== Saccharomyces cerevisiae RPL22A Large ribosomal subunit protein eL22A ==

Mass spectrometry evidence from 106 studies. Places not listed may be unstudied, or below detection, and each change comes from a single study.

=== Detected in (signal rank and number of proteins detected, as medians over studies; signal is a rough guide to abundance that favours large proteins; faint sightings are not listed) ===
- cultured cells; no. 290 of 2800 (89 studies, middle half 190 to 410)
- colonies; no. 450 of 2500 (1 study)
- meiotic cells; no. 630 of 2600 (1 study)

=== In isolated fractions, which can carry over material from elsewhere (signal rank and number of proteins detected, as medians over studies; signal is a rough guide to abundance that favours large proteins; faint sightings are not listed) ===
- cultured cells, 24,000 g pellet; no. 70 of 3400 (1 study)
- cultured cells, 78,000 g pellet; no. 65 of 2800 (1 study)
- cultured cells, 12,000 g pellet; no. 74 of 3600 (1 study)
- cultured cells, ribosomes; no. 56 of 1900 (1 study)
- cultured cells, 6,000 g pellet; no. 92 of 4000 (1 study)
- cultured cells, 1,000 g pellet; no. 100 of 3900 (1 study)
- cultured cells, nucleus; no. 99 of 3300 (1 study)
- cultured cells, cytosol; no. 96 of 2600 (1 study)
- cultured cells, polysome fraction F4; no. 64 of 810 (1 study)
- cultured cells, polysome fraction F3; no. 65 of 840 (1 study)
- cultured cells, 3,000 g pellet; no. 150 of 3900 (1 study)
- cultured cells, heavy polysome fraction F5; no. 62 of 680 (1 study)
- cultured cells, polysome fraction F2 (disomes); no. 74 of 920 (1 study)
- cultured cells, monosome fraction F1; no. 78 of 1000 (1 study)
- cultured cells, insoluble fraction; no. 160 of 3000 (2 studies, 150 to 170)
- cultured cells, soluble fraction; no. 190 of 2200 (4 studies, 130 to 250)
- cultured cells, size-exclusion fraction 6 (high molecular weight); no. 98 of 580 (1 study)
- cultured cells, size-exclusion fraction 5 (high molecular weight); no. 100 of 610 (1 study)
- cultured cells, pellet fraction (high molecular weight complexes); no. 170 of 830 (1 study)
- cultured cells, mitochondria; no. 350 of 3000 (3 studies, 220 to 370)
- cultured cells, chromatin; no. 420 of 4000 (1 study)
- cultured cells, vacuoles; no. 420 of 2100 (1 study)

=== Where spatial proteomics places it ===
- ribosome; yeast cells

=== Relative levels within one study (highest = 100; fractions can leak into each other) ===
- fractions of cultured cells: 100 kDa filter retentate 100, 30 kDa filter retentate 11, 50 kDa filter retentate 4
- fractions of cultured cells: 78,000 g pellet 100, 24,000 g pellet 44, cytosol 33, 12,000 g pellet 27, down to 3,000 g pellet 16

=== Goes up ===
- 0.45 mM H2O2 (15 min) vs untreated, monosome fraction, in sucrose gradient fractions of formaldehyde-crosslinked cytoplasmic extracts from Saccharomyces cerevisiae BY4741 cells: 4.2-fold (n=4)
- 10 mM 3-AT (15 min) vs untreated, monosome fraction, in sucrose gradient fractions of formaldehyde-crosslinked cytoplasmic extracts from Saccharomyces cerevisiae BY4741 cells: 5.7-fold (n=4)
- 2 h recovery vs YPE growth, wild type, in Saccharomyces cerevisiae cells: 1.7-fold (n=3)

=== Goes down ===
- tunicamycin (4 h) vs untreated, in wild-type Saccharomyces cerevisiae cells grown in SCD medium: 1.9-fold (n=4)
- tunicamycin (4 h) vs untreated, in rpn4 deletion cells, in wild-type Saccharomyces cerevisiae cells grown in SCD medium: 1.5-fold (n=4)
- 37 °C for 30 min then recovery at 25 °C vs 25 °C, in soluble fraction of Saccharomyces cerevisiae cultures: 3.1-fold (n=3)
- 42 °C for 30 min then recovery at 25 °C vs 25 °C, in soluble fraction of Saccharomyces cerevisiae cultures: 1.8-fold (n=3)
- 42 °C for 60 min vs 25 °C, Hsf1-depleted Msn2/4-deleted cells, in Saccharomyces cerevisiae cells: 3.3-fold (n=3)
- 2 ug/ml tunicamycin (3 h) vs untreated, in whole-cell homogenate of Saccharomyces cerevisiae (strain SSY122) cells grown in SCD medium: 1.7-fold (n=3)
- ethanol vs glucose as carbon source, wild type, in Saccharomyces cerevisiae cells: 2.2-fold (n=4)

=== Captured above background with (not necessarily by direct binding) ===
- eGFP-Atg8 pull-down vs untagged control, in anti-GFP pull-downs from rapamycin-treated Saccharomyces cerevisiae cells: 24-fold (n=4)
- eIF2A-TAP pull-down vs total lysate input, in Saccharomyces cerevisiae eIF2A-TAP strain with catalytic-dead Xrn1 (D206A), grown in YPGlu medium: 2-fold (n=6)
- Myc-tagged wild-type Stm1 pull-down vs control pull-down, in anti-Myc pull-downs from Saccharomyces cerevisiae cells: 7.5-fold (n=3)
- Myc-tagged N-terminal deletion Stm1 pull-down vs control pull-down, in anti-Myc pull-downs from Saccharomyces cerevisiae cells: 5.7-fold (n=3)
- Stm1 pull-down vs GFP control pull-down, in anti-c-Myc pull-downs from Saccharomyces cerevisiae cells treated with cycloheximide: quantified only in Stm1 full-length (n=3)
- Stm1 deltaIDR pull-down vs GFP control pull-down, in anti-c-Myc pull-downs from Saccharomyces cerevisiae cells treated with cycloheximide: quantified only in Stm1 deltaIDR (n=3)

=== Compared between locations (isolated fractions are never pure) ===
- pellet vs supernatant fraction, unstressed, in high-speed sedimentation fractions of cross-linked lysate of Saccharomyces cerevisiae cells expressing Myc-tagged Tpk3: 1.9-fold higher (n=3)